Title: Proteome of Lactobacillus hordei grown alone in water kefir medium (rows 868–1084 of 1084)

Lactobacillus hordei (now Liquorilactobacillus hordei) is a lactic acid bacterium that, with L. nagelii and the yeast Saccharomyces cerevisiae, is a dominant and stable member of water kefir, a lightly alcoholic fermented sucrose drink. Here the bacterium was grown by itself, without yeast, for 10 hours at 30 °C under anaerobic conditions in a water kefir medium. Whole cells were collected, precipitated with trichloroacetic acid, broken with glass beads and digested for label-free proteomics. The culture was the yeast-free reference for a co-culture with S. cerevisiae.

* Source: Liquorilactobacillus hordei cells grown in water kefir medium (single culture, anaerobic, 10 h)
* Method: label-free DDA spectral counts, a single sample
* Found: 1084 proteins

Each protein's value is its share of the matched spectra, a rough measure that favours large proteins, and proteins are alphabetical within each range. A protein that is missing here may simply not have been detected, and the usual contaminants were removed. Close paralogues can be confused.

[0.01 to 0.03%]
* Replicative DNA helicase (BSQ49_00070) [A0A3S6QLQ2]
* pyridoxal kinase (BSQ49_00150) [A0A3Q8C890]
* histidine kinase (BSQ49_00160) [A0A3S6QLU3]
* Regulatory protein YycH-like domain-containing protein (BSQ49_00170) [A0A3S6QLX2]
* MBL fold metallo-hydrolase (BSQ49_00175) [A0A3Q8C888]
* DeoR family transcriptional regulator (BSQ49_00320) [A0A3S6QLM4]
* Multidrug MFS transporter (BSQ49_00355) [A0A3S6QMG1]
* DNA replication initiation protein (BSQ49_00375) [A0A3Q8C8A3]
* isochorismate synthase (BSQ49_00435) [A0A3S6QLP7]
* Crp/Fnr family transcriptional regulator (BSQ49_00440) [A0A3Q8CYB6]
* Iron-sulfur cluster-binding protein (BSQ49_00495) [A0A3Q8CWU1]
* Luciferase (BSQ49_00515) [A0A3S6QR67]
* YdbS-like PH domain-containing protein (BSQ49_00525) [A0A3S6QRH7]
* Aspartate racemase (BSQ49_00550) [A0A3S6QLQ3]
* Cation transporter (BSQ49_00590) [A0A3S6QMK6]
* 6-phospho-beta-glucosidase (BSQ49_00615) [A0A3Q8C8B9]
* Magnesium-transporting ATPase (BSQ49_00790) [A0A3S6QRV6]
* Uncharacterized protein (BSQ49_00905) [A0A3Q8CXV0]
* VOC family virulence protein (BSQ49_00990) [A0A3Q8CAW9]
* Uncharacterized protein (BSQ49_01030) [A0A3Q8C8F1]
* Glutamine ABC transporter permease (BSQ49_01045) [A0A3S6QM16]
* Glutamine ABC transporter permease (BSQ49_01050) [A0A3Q8CWX3]
* Peptide ABC transporter permease (BSQ49_01065) [A0A3S6QRS2]
* LysR family transcriptional regulator (BSQ49_01190) [A0A3Q8CC32]
* PTS cellobiose transporter subunit IIA (BSQ49_01220) [A0A3S6QMB2]
* Carboxyltransferase domain-containing protein (BSQ49_01280) [A0A3Q8CWY4]
* Anion permease (BSQ49_01290) [A0A3Q8CL54]
* Diacylglycerol kinase (BSQ49_01925) [A0A3S6QME8]
* GNAT family N-acetyltransferase (BSQ49_01955) [A0A3Q8CS83]
* Bacteriocin immunity protein (BSQ49_01965) [A0A3Q8C8P7]
* LacI family transcriptional regulator (BSQ49_01970) [A0A3Q8C8Q0]
* Uncharacterized protein (BSQ49_02050) [A0A3Q8CX26]
* LD-carboxypeptidase (BSQ49_02060) [A0A3Q8CCA9]
* Copper-exporting P-type ATPase (BSQ49_02145) [A0A3S6QMI9]
* DUF4828 domain-containing protein (BSQ49_02170) [A0A3Q8CJQ6]
* Probable succinyl-diaminopimelate desuccinylase (BSQ49_02210) [A0A3Q8CB98]
* Nuclease SbcCD subunit C (BSQ49_02270) [A0A3Q8CCD0]
* Transcriptional repressor (BSQ49_02275) [A0A3Q8CLA9]
* Solute-binding protein family 3/N-terminal domain-containing protein (BSQ49_02325) [A0A3S6QMG3]
* NodB homology domain-containing protein (BSQ49_02370) [A0A3Q8CX40]
* GNAT family N-acetyltransferase (BSQ49_02510) [A0A3Q8CY45]
* RNA-binding transcriptional accessory protein (BSQ49_02695) [A0A3S6QMM8]
* GNAT family N-acetyltransferase (BSQ49_02750) [A0A3S6QMP1]
* dUTP diphosphatase (BSQ49_02755) [A0A3Q8C8W5]
* Glutaredoxin-like protein NrdH (BSQ49_02855) [A0A3Q8C8W4]
* DNA polymerase III subunit delta (BSQ49_02905) [A0A3Q8CLE8]
* Acyl-ACP thioesterase (BSQ49_02920) [A0A3Q8CBJ0]
* Glycerophosphoryl diester phosphodiesterase membrane domain-containing protein (BSQ49_02945) [A0A3Q8CSE8]
* tRNA (Adenosine(37)-N6)-threonylcarbamoyltransferase complex dimerization subunit type 1 TsaB (BSQ49_02955) [A0A3S6QN41]
* Anaerobic ribonucleoside-triphosphate reductase-activating protein (BSQ49_03240) [A0A3Q8CY93]
* 23S rRNA methyltransferase (BSQ49_03325) [A0A3S6QSP6]
* DNA translocase FtsK (BSQ49_03335) [A0A3Q8CY97]
* DNA repair protein (BSQ49_03400) [A0A3S6QMY1]
* Uncharacterized protein (BSQ49_03425) [A0A3Q8CSI4]
* MarR family transcriptional regulator (BSQ49_03590) [A0A3S6QN54]
* dITP/XTP pyrophosphatase (BSQ49_03790) [A0A3Q8C960]
* Acetyltransferase (BSQ49_03850) [A0A3Q8CCR2]
* DUF2142 domain-containing protein (BSQ49_04040) [A0A3S6QN88]
* Formate acetyltransferase (BSQ49_04050) [A0A3Q8CXB3]
* PTS N-acetylgalactosamine transporter subunit IID (BSQ49_04075) [A0A3S6QNL0]
* Alpha/beta hydrolase (BSQ49_04170) [A0A3S6QT54]
* Alkaline phosphatase (BSQ49_04180) [A0A3Q8CBU0]
* Arsenate reductase (Thioredoxin) (BSQ49_04250) [A0A3S6QNN1]
* Multidrug MFS transporter (BSQ49_04340) [A0A3S6QPA0]
* Glycosyl transferase family 1 domain-containing protein (BSQ49_04355) [A0A3S6QND9]
* Uncharacterized protein (BSQ49_04470) [A0A3Q8CSL8]
* HAD family hydrolase (BSQ49_04665) [A0A3S6QNL5]
* DUF2179 domain-containing protein (BSQ49_04730) [A0A3Q8C984]
* DNA methyltransferase (BSQ49_04760) [A0A3S6QNV7]
* Cell wall elongation regulator TseB-like domain-containing protein (BSQ49_04800) [A0A3Q8CK45]
* OxaA (BSQ49_04835) [A0A3Q8CBY9]
* RNA methyltransferase (BSQ49_04845) [A0A3Q8CYF6]
* Uncharacterized protein (BSQ49_05005) [A0A3S6QNT0]
* Glycosyltransferase (BSQ49_05265) [A0A3Q8CK70]
* Nucleoside 2-deoxyribosyltransferase (BSQ49_05270) [A0A3Q8CAN2]
* ABC transporter ATP-binding protein (BSQ49_05465) [A0A3S6QPT8]
* GNAT family N-acetyltransferase (BSQ49_05535) [A0A3S6QP07]
* N-acetyltransferase domain-containing protein (BSQ49_05670) [A0A3Q8CYI8]
* HTH lacI-type domain-containing protein (BSQ49_05785) [A0A3Q8CK92]
* Zinc-ribbon domain-containing protein (BSQ49_05825) [A0A3S6QP11]
* Methionine--tRNA ligase (BSQ49_05990) [A0A3S6QP81]
* Lipase (BSQ49_06325) [A0A3S6QXJ9]
* DUF2179 domain-containing protein (BSQ49_06565) [A0A3Q8CCB2]
* N-acetylmuramoyl-L-alanine amidase (BSQ49_06585) [A0A3Q8C9Q1]
* Esterase (BSQ49_06595) [A0A3S6QQC8]
* DUF3013 domain-containing protein (BSQ49_06625) [A0A3Q8CXM7]
* Glycosyl transferase family 2 (BSQ49_06795) [A0A3S6QPL5]
* TlyA family rRNA (Cytidine-2'-O)-methyltransferase (BSQ49_06810) [A0A3Q8C9L6]
* Farnesyl diphosphate synthase (BSQ49_06815) [A0A3Q8CXN4]
* Alkaline-shock protein (BSQ49_06840) [A0A3Q8CCD4]
* Ribosomal processing cysteine protease Prp (BSQ49_06860) [A0A3Q8CSZ0]
* Na+/H+ antiporter NhaC (BSQ49_06895) [A0A3Q8CKE6]
* Peptide ABC transporter substrate-binding protein (BSQ49_06940) [A0A3S6QPH9]
* Osmotically inducible protein OsmC (BSQ49_06945) [A0A3S6QUR0]
* SUF system NifU family Fe-S cluster assembly protein (BSQ49_06970) [A0A3S6QPL2]
* Glyoxalase (BSQ49_07215) [A0A3Q8C9N8]
* DNA polymerase III subunit delta (BSQ49_07285) [A0A3S6QUS4]
* Uncharacterized protein (BSQ49_07370) [A0A3Q8CT19]
* UPF0122 protein BSQ49_07575 (BSQ49_07575) [A0A3Q8C9R0]
* non-specific serine/threonine protein kinase (BSQ49_07640) [A0A3Q8C9V8]
* Cytosolic protein (BSQ49_07720) [A0A3S6QQW3]
* 5-formyltetrahydrofolate cyclo-ligase (BSQ49_07730) [A0A3S6QPV5]
* Single-stranded-DNA-specific exonuclease RecJ (BSQ49_07760) [A0A3Q8CYV0]
* Acetyltransferase (BSQ49_07785) [A0A3S6QPX6]
* Primosomal protein DnaI (BSQ49_07900) [A0A3S6QPZ5]
* BAX inhibitor (BI)-1/YccA family protein (BSQ49_07930) [A0A3Q8CXU4]
* tRNA-binding protein (BSQ49_07950) [A0A3S6QQ02]
* PepSY domain-containing protein (BSQ49_07960) [A0A3S6QQ59]
* Heavy metal-binding domain-containing protein (BSQ49_08030) [A0A3Q8CA32]
* Uncharacterized protein (BSQ49_08035) [A0A3Q8C9Y1]
* General stress protein (BSQ49_08175) [A0A3Q8CDS3]
* Mechanosensitive ion channel protein MscS (BSQ49_08340) [A0A3S6QVF7]
* Alpha/beta hydrolase (BSQ49_08460) [A0A3Q8CDV2]
* Universal stress protein UspA (BSQ49_08505) [A0A3S6QVI4]
* Flavodoxin-like fold domain-containing protein (BSQ49_08515) [A0A3Q8CYY0]
* Ferrous iron transport protein A (BSQ49_08550) [A0A3Q8CDW0]
* Phosphate transport system permease protein (BSQ49_08575) [A0A3S6QSD9]
* DUF1827 domain-containing protein (BSQ49_08765) [A0A3Q8CT89]
* Ion transporter (BSQ49_08800) [A0A3S6QQG0]
* Peptidoglycan-binding protein LysM (BSQ49_08835) [A0A3S6QQB7]
* Gluconate:proton symporter (BSQ49_08890) [A0A3S6QQC0]
* Glutamate ABC transporter substrate-binding protein (BSQ49_08930) [A0A3Q8CT92]
* Nitrate reductase (BSQ49_08935) [A0A3Q8CA81]
* Multidrug ABC transporter ATP-binding protein (BSQ49_08975) [A0A3Q8C9Y8]
* Multidrug ABC transporter permease/ATP-binding protein (BSQ49_08980) [A0A3Q8CXY5]
* Xanthine/uracil permease (BSQ49_09045) [A0A3S6QQL7]
* Glycosyl transferase (BSQ49_09080) [A0A3S6QQF4]
* Oxidoreductase (BSQ49_09180) [A0A3Q8CA37]
* S-methylmethionine:homocysteine methyltransferase (BSQ49_09280) [A0A3Q8CAA5]
* Amino acid permease (BSQ49_09385) [A0A3S6QXF3]
* GTP pyrophosphokinase (BSQ49_09410) [A0A3S6QQS8]
* Chloramphenicol acetyltransferase (BSQ49_09545) [A0A3Q8CMY1]
* SSD domain-containing protein (BSQ49_09565) [A0A3Q8CZ29]
* 6-phospho-beta-glucosidase (BSQ49_09570) [A0A3Q8CTB8]
* HTH rpiR-type domain-containing protein (BSQ49_09580) [A0A3S6QRQ2]
* Dihydrodipicolinate synthase family protein (BSQ49_09585) [A0A3Q8CAC8]
* 6-phospho-beta-glucosidase (BSQ49_09735) [A0A3S6QQX8]
* Uncharacterized protein (BSQ49_09855) [A0A3S6QQW6]
* NAD-dependent dehydratase (BSQ49_09885) [A0A3S6QQY5]
* Zn-dependent alcohol dehydrogenase (BSQ49_09900) [A0A3S6QQT6]
* Uncharacterized protein (BSQ49_09965) [A0A3Q8CKS1]
* Alcohol dehydrogenase (BSQ49_10035) [A0A3S6QR23]
* ABC transporter (BSQ49_10080) [A0A3S6QR03]
* RpiR family transcriptional regulator (BSQ49_10105) [A0A3Q8CAG7]
* histidine kinase (BSQ49_10240) [A0A3S6QWH3]
* phosphoenolpyruvate--glycerone phosphotransferase (BSQ49_10420) [A0A3S6QS47]
* Dihydroxyacetone kinase subunit DhaK (BSQ49_10425) [A0A3Q8CAC7]
* MFS transporter permease (BSQ49_10525) [A0A3Q8CAA0]
* Guanine permease (BSQ49_10695) [A0A3Q8CTJ0]
* DUF951 domain-containing protein (BSQ49_10725) [A0A3S6QRD4]
* Flagellin (BSQ49_10770) [A0A3Q8CEH5]
* NAD-dependent dehydratase (BSQ49_10775) [A0A3S6QRE1]
* AraC family transcriptional regulator (BSQ49_10785) [A0A3Q8CD98]
* Flagella synthesis protein (BSQ49_10850) [A0A3Q8CAF0]
* RNA polymerase (BSQ49_10930) [A0A3S6QRC0]
* Flagellar hook-length control protein-like C-terminal domain-containing protein (BSQ49_10990) [A0A3Q8CDB5]
* MFS transporter (BSQ49_11070) [A0A3Q8CAE0]
* GNAT family N-acetyltransferase (BSQ49_11085) [A0A3S6QRD9]
* Cytochrome ubiquinol oxidase subunit I (BSQ49_11275) [A0A3Q8CAI1]
* PTS system mannitol-specific EIICB component (BSQ49_11305) [A0A3Q8CY92]
* Transcriptional regulator (BSQ49_11390) [A0A3Q8CEN1]
* Transcriptional regulator (BSQ49_11430) [A0A3S6QRK6]
* DUF2089 domain-containing protein (BSQ49_11480) [A0A3S6QRN0]
* Hydrolase (BSQ49_11555) [A0A3S6QS78]
* Tautomerase family protein (BSQ49_11595) [A0A3Q8CYA8]
* Lipoprotein (BSQ49_12215) [A0A3S6QSB7]
* Uncharacterized protein (BSQ49_12225) [A0A3S6QSM8]
* DUF3847 domain-containing protein (BSQ49_12270) [A0A3S6QSD1]
* PTS mannose transporter subunit IIA (BSQ49_12395) [A0A3Q8CAS3]
* PTS EIIA type-4 domain-containing protein (BSQ49_12455) [A0A3S6QSH2]
* Multidrug ABC transporter ATP-binding protein (BSQ50_08160) [A0A3S6QWJ2]
* Transcriptional regulator (BSQ50_11720) [A0A3Q8D1D6]
* UDP-D-galactose--(Glucosyl)lipopolysaccharide-1, 6-D-galactosyltransferase (BSQ50_11845) [A0A3S6R3E9]
* Arsenical resistance operon transcriptional repressor ArsD (BSQ50_12010) [A0A3S6R3G6]
* Arsenical pump-driving ATPase (BSQ50_12020) [A0A3S6QZX8]
* Spermidine/putrescine ABC transporter ATP-binding protein (BSQ50_12070) [A0A3S6R3H5]
* Filamentation induced by cAMP protein fic (BSQ50_12140) [A0A3S6R3M4]
* Conjugal transfer protein (BSQ50_12250) [A0A3Q8CGR0]
* Conjugal transfer protein (BSQ50_12300) [A0A3Q8CDR4]
* Protein-glutamate methylesterase/protein-glutamine glutaminase (cheB) [A0A0A7RL94]
* Pantothenate kinase (coaA) [A0A3S6QLW3]
* PF03932 family protein CutC (cutC) [A0A3S6QS04]
* Diadenylate cyclase (dacA) [A0A3S6QQ93]
* Probable GTP-binding protein EngB (engB) [A0A3Q8CDL6]
* Beta-ketoacyl-[acyl-carrier-protein] synthase III (fabH) [A0A3Q8CLD6]
* Flagellar hook-basal body complex protein FliE (fliE) [A0A0A7RLB5]
* Isopentenyl-diphosphate delta-isomerase (fni) [A0A3Q8CYF2]
* Cell division protein FtsE (ftsE) [A0A0A7RFM0]
* Lipid II isoglutaminyl synthase (glutamine-hydrolyzing) subunit GatD (gatD) [A0A3S6QPQ3]
* Imidazoleglycerol-phosphate dehydratase (hisB) [A0A3Q8C9Z8]
* 33 kDa chaperonin (hslO) [A0A3S6QMP2]
* 4-diphosphocytidyl-2-C-methyl-D-erythritol kinase (ispE) [A0A3Q8C8R1]
* Pyridinium-3,5-bisthiocarboxylic acid mononucleotide nickel insertion protein (larC) [A0A3Q8CKK6]
* Demethylmenaquinone methyltransferase (menG) [A0A3Q8CEE4]
* tRNA dimethylallyltransferase (miaA) [A0A3S6QV44]
* Mini-ribonuclease 3 (mrnC) [A0A3S6QSG9]
* Peptide methionine sulfoxide reductase MsrA (msrA) [A0A3Q8CD39]
* Formamidopyrimidine-DNA glycosylase (mutM) [A0A3S6QQ75]
* DNA polymerase III PolC-type (polC) [A0A3S6QW05]
* Amidophosphoribosyltransferase (purF) [A0A3S6QSR0]
* Dihydroorotase (pyrC) [A0A3S6QT03]
* Orotate phosphoribosyltransferase (pyrE) [A0A3Q8CBS3]
* Regulatory protein RecX (recX) [A0A3Q8CL40]
* Ribonuclease P protein component (rnpA) [A0A3S6QRW3]
* Ribosomal RNA small subunit methyltransferase A (rsmA) [A0A3Q8C8T4]
* Ribosomal RNA small subunit methyltransferase G (rsmG) [A0A3S6QWR7]
* Ribosomal RNA small subunit methyltransferase H (rsmH) [A0A3Q8CXS2]
* Ribosomal RNA small subunit methyltransferase I (rsmI) [A0A3S6QMU2]
* Holliday junction branch migration complex subunit RuvA (ruvA) [A0A3Q8C946]
* Holliday junction branch migration complex subunit RuvB (ruvB) [A0A3S6QNZ5]
* Nuclease SbcCD subunit D (sbcD) [A0A3Q8CX39]
* Global transcriptional regulator Spx (spx) [A0A3Q8C923]
* tRNA-specific adenosine deaminase (tadA) [A0A3Q8CTQ5]
* Thymidylate kinase (tmk) [A0A3Q8CX62]
* tRNA pseudouridine synthase A (truA) [A0A3Q8CJM2]
* Uridine kinase (udk) [A0A3Q8CK51]
* UvrABC system protein C (uvrC) [A0A3S6QV63]